Proteins in blood serum of healthy children [1-331 of 1325]

Serum was collected from healthy children who served as age- and sex-matched controls in a study of Mycoplasma pneumoniae pneumonia, including macrolide-resistant infection. The serum proteins were digested with trypsin and measured by label-free data-independent acquisition mass spectrometry.

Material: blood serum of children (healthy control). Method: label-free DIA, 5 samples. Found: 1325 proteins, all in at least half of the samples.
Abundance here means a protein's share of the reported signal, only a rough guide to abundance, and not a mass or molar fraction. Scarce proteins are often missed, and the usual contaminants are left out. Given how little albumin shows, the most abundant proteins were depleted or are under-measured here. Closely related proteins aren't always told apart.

rank	symbol	share (%)	detected in
1	APOA1	14	5/5
2	PPBP	10	5/5
3	FGA	8	5/5
4	ALB	6.7	5/5
5	IGHG1	3.6	5/5
6	APOB	2.6	5/5
7	APOE	2.3	5/5
8	C3	2.2	5/5
9	PLG	2	5/5
10	HPX	2	5/5
11	A2M	1.8	5/5
12	HP	1.7	5/5
13	IGHG2	1.7	5/5
14	SERPINA1	1.5	5/5
15	TF	1.3	5/5
16	GSN	1.3	5/5
17	ORM1	1.2	5/5
18	IGHM	1.1	5/5
19	CLU	1.1	5/5
20	TTR	1.1	5/5
21	IGLL5	0.96	5/5
22	APOC3	0.91	5/5
23	C4A	0.85	5/5
24	CLEC3B	0.84	5/5
25	IGKC	0.82	5/5
26	CST3	0.78	5/5
27	THBS1	0.76	5/5
28	HRG	0.75	5/5
29	PCOLCE	0.66	5/5
30	KNG1	0.66	5/5
31	APOC2	0.64	5/5
32	C4BPA	0.61	5/5
33	APOA4	0.57	5/5
34	CFB	0.55	5/5
35	HBB	0.5	5/5
36	CP	0.49	5/5
37	AGT	0.45	5/5
38	SERPINF2	0.42	5/5
39	VTN	0.37	5/5
40	S100A9	0.35	5/5
41	SERPIND1	0.35	5/5
42	SERPING1	0.35	5/5
43	SERPINC1	0.33	5/5
44	GC	0.32	5/5
45	FGB	0.31	5/5
46	SERPINA3	0.29	5/5
47	APOH	0.28	5/5
48	APOC1	0.26	5/5
49	APOA2	0.25	5/5
50	SPP2	0.25	5/5
51	IGFBP2	0.25	5/5
52	F5	0.24	5/5
53	SERPINF1	0.23	5/5
54	C2	0.23	5/5
55	PPIB	0.22	5/5
56	SUMO3	0.22	5/5
57	ITIH4	0.21	5/5
58	APOD	0.21	5/5
59	TLN1	0.2	5/5
60	AHSG	0.2	5/5
61	FHL1	0.2	5/5
62	ORM2	0.18	5/5
63	LTBP1	0.18	5/5
64	STMN1	0.18	5/5
65	RBP4	0.17	5/5
66	FN1	0.16	5/5
67	CAP1	0.16	5/5
68	F2	0.15	5/5
69	PFN1	0.14	5/5
70	PKM	0.14	5/5
71	CFH	0.14	5/5
72	ITIH2	0.13	5/5
73	RARRES2	0.12	5/5
74	CFHR2	0.12	5/5
75	HBA1	0.12	5/5
76	FGG	0.12	5/5
77	SRGN	0.11	5/5
78	C4B	0.11	5/5
79	LYZ	0.1	5/5
80	S100A8	0.1	5/5
81	TET1	0.1	5/5
82	SELENOP	0.098	5/5
83	C5	0.095	5/5
84	IGHG3	0.095	5/5
85	ARHGDIB	0.092	5/5
86	APCS	0.091	5/5
87	ACTB/ACTG1	0.088	5/5
88	PON1	0.087	5/5
89	HPSE	0.086	5/5
90	COTL1	0.084	5/5
91	EEF1G	0.083	5/5
92	C9	0.082	5/5
93	AK1	0.08	5/5
94	PF4	0.08	5/5
95	IGKV4-1	0.08	5/5
96	CFL1	0.079	5/5
97	PEBP4	0.078	5/5
98	RSU1	0.078	5/5
99	IGFBP3	0.078	5/5
100	LTF	0.077	5/5
101	H1-4	0.074	5/5
102	PRG4	0.073	5/5
103	PRAP1	0.073	5/5
104	AZGP1	0.071	5/5
105	MSN	0.07	5/5
106	S100A11	0.069	5/5
107	SERPINE2	0.069	5/5
108	KLKB1	0.066	5/5
109	GPX3	0.065	5/5
110	PRDX6	0.065	5/5
111	FERMT3	0.064	5/5
112	DUSP3	0.062	5/5
113	ITIH1	0.062	5/5
114	PDLIM7	0.062	5/5
115	CFD	0.062	5/5
116	ANG	0.062	5/5
117	COL18A1	0.061	5/5
118	MTPN	0.061	5/5
119	ECM1	0.059	5/5
120	CLINT1	0.059	5/5
121	F11	0.058	5/5
122	WBP2	0.058	5/5
123	RAP1A	0.057	5/5
124	C4BPB	0.056	5/5
125	CORO1C	0.056	5/5
126	PPIA	0.056	5/5
127	RAP1B	0.055	5/5
128	EEF1D	0.054	5/5
129	VAPA	0.054	5/5
130	FLNA	0.052	5/5
131	SAA4	0.051	5/5
132	LASP1	0.051	5/5
133	CHAD	0.051	5/5
134	LUM	0.05	5/5
135	CNN2	0.05	5/5
136	HSP90AB1	0.049	5/5
137	CETP	0.048	5/5
138	PRDX5	0.047	5/5
139	IGLV3-10	0.047	5/5
140	CA2	0.047	5/5
141	IGLV3-19	0.047	5/5
142	SKAP2	0.046	5/5
143	CPB2	0.045	5/5
144	LECT2	0.045	5/5
145	SNCA	0.045	5/5
146	ITIH3	0.045	5/5
147	PDIA3	0.045	5/5
148	A1BG	0.044	5/5
149	UBE2N	0.044	5/5
150	GAPDH	0.043	5/5
151	LBP	0.042	5/5
152	TAGLN3	0.041	5/5
153	TRPM1	0.041	5/5
154	SERPINA5	0.04	5/5
155	NCK2	0.039	5/5
156	MNDA	0.039	5/5
157	IGHV3-15	0.038	5/5
158	IGHA1	0.038	5/5
159	CFP	0.038	5/5
160	C7	0.038	5/5
161	HCLS1	0.037	5/5
162	UBE2L3	0.037	5/5
163	KRTDAP	0.037	5/5
164	S100A4	0.036	5/5
165	TAGLN2	0.036	5/5
166	ASPN	0.036	5/5
167	TIMP2	0.036	5/5
168	POTEF	0.035	5/5
169	APOL1	0.035	5/5
170	NEXN	0.035	5/5
171	PARK7	0.035	5/5
172	FKBP3	0.035	5/5
173	SPP1	0.035	5/5
174	EHD3	0.035	5/5
175	ARCN1	0.034	5/5
176	HMGB2	0.034	5/5
177	TGFBI	0.034	5/5
178	TMOD3	0.033	5/5
179	MACROH2A1	0.032	5/5
180	MMRN1	0.032	5/5
181	PCLO	0.032	5/5
182	C1S	0.031	5/5
183	RGS10	0.031	5/5
184	FKBP2	0.031	5/5
185	UBB/UBC/RPS27A/…	0.03	5/5
186	MYH9	0.03	5/5
187	FYCO1	0.03	5/5
188	IGKV3-20	0.03	5/5
189	H1-5	0.029	5/5
190	IGHV3-7	0.029	5/5
191	PDCD10	0.028	5/5
192	C1QB	0.028	5/5
193	HTRA1	0.028	5/5
194	RAB7A	0.028	5/5
195	PRAM1	0.027	5/5
196	EFHD2	0.027	5/5
197	CACYBP	0.027	5/5
198	ANGPTL3	0.026	5/5
199	MEPE	0.026	5/5
200	ST13	0.026	5/5
201	CORO1A	0.026	5/5
202	TMSB4X	0.025	5/5
203	HNRNPD	0.025	5/5
204	POSTN	0.025	5/5
205	USP14	0.025	5/5
206	ARF3/ARF1	0.025	5/5
207	PLEK	0.024	5/5
208	RAB1A	0.024	5/5
209	HPR	0.024	5/5
210	APOF	0.024	5/5
211	MOB1B	0.024	5/5
212	OSTF1	0.024	5/5
213	C1QA	0.024	5/5
214	IGLV3-25	0.023	5/5
215	PSME1	0.023	5/5
216	TXN	0.023	5/5
217	CDH2	0.023	5/5
218	PARVB	0.023	5/5
219	HAGH	0.023	5/5
220	B2M	0.022	5/5
221	CALD1	0.022	5/5
222	PROS1	0.022	5/5
223	STX7	0.022	5/5
224	ACP1	0.022	5/5
225	PGK1	0.022	5/5
226	F10	0.021	5/5
227	MANF	0.021	5/5
228	PPP1R12A	0.021	5/5
229	ALDOA	0.021	5/5
230	STIP1	0.021	5/5
231	AFM	0.021	5/5
232	IGHG4	0.021	5/5
233	SPAST	0.021	5/5
234	CRKL	0.02	5/5
235	LCN2	0.02	5/5
236	ADAMDEC1	0.02	5/5
237	IGHV3-49	0.019	5/5
238	TBCA	0.019	5/5
239	NPEPPSL1/NPEPPS	0.019	5/5
240	COL6A3	0.019	5/5
241	C1R	0.019	5/5
242	AHNAK	0.019	5/5
243	FABP5	0.019	5/5
244	CKAP5	0.019	5/5
245	PAK2	0.019	5/5
246	CTSD	0.018	5/5
247	HABP2	0.018	5/5
248	SERPINA7	0.018	5/5
249	DDX55	0.018	5/5
250	DNAJC8	0.018	5/5
251	DCTN1	0.018	5/5
252	SAA2	0.017	5/5
253	SH3BGRL2	0.017	5/5
254	FABP1	0.017	5/5
255	UBE2V1	0.017	5/5
256	MBNL3	0.016	4/5
257	LRRC59	0.016	5/5
258	SERPINA10	0.016	5/5
259	FAM3C	0.016	5/5
260	MST1	0.016	5/5
261	C8G	0.016	5/5
262	FETUB	0.016	5/5
263	H4C1	0.016	5/5
264	UBE2I	0.016	5/5
265	APOA5	0.016	5/5
266	VPS13C	0.016	5/5
267	APOM	0.016	5/5
268	ENO1	0.016	5/5
269	IGHV4-61/IGHV4-39/IGHV4-59/…	0.015	5/5
270	H2BC12/H2BC11/H2BC17/…	0.015	5/5
271	ASAP1	0.015	5/5
272	IGHD	0.015	5/5
273	CCL14	0.015	5/5
274	SCP2	0.015	5/5
275	DNAJC3	0.015	5/5
276	TOM1L2	0.015	5/5
277	RGS18	0.014	5/5
278	EIF5	0.014	5/5
279	VCL	0.014	5/5
280	HSPA5	0.014	5/5
281	FGF2	0.014	5/5
282	EHD1	0.014	5/5
283	EIF5A/EIF5AL1/EIF5A2	0.014	5/5
284	NCL	0.014	5/5
285	SYTL4	0.014	5/5
286	IGHV3-72	0.014	5/5
287	C8A	0.014	5/5
288	CKM	0.014	5/5
289	FYB1	0.014	5/5
290	CDC5L	0.014	5/5
291	CHGA	0.013	5/5
292	TUBA4A	0.013	5/5
293	FUT8	0.013	5/5
294	RAN	0.013	5/5
295	QSOX1	0.013	5/5
296	IGLV3-1	0.013	5/5
297	ERP29	0.013	5/5
298	DSP	0.013	5/5
299	C1QC	0.013	5/5
300	NUDC	0.013	5/5
301	YARS1	0.013	5/5
302	PON3	0.013	5/5
303	OMD	0.013	5/5
304	COLEC10	0.013	5/5
305	ST6GAL1	0.013	5/5
306	HGFAC	0.013	5/5
307	RIPK1	0.012	5/5
308	SPTB	0.012	5/5
309	PDIA6	0.012	5/5
310	DMTN	0.012	5/5
311	F9	0.012	5/5
312	IGHV5-51	0.012	5/5
313	TPM4	0.012	5/5
314	F13A1	0.012	5/5
315	SERPINB1	0.012	5/5
316	APMAP	0.012	5/5
317	ARHGDIA	0.012	5/5
318	PEBP1	0.011	5/5
319	TMA7B/TMA7	0.011	5/5
320	BPIFB1	0.011	5/5
321	SOD1	0.011	5/5
322	TMPO	0.011	5/5
323	PRPF3	0.011	4/5
324	PA2G4	0.011	5/5
325	PAFAH1B1	0.011	5/5
326	MBNL1	0.011	5/5
327	OPA1	0.011	5/5
328	PCMT1	0.011	5/5
329	EIF2S2	0.011	5/5
330	DYNC1I2	0.011	5/5
331	CAT	0.011	5/5

Apolipoproteins, fibrinogen alpha chain, albumin, immunoglobulins, complement factors and protease inhibitors dominate the top of the list. The high rank of fibrinogen alpha chain is unusual for serum, where clotting consumes fibrinogen. Platelet basic protein and thrombospondin-1 rank high because platelets release them during clotting, which makes them more abundant in serum than in plasma. Haemoglobin beta likely reflects some haemolysis during collection. Values are each protein's share of the total protein intensity in a sample, not absolute amounts.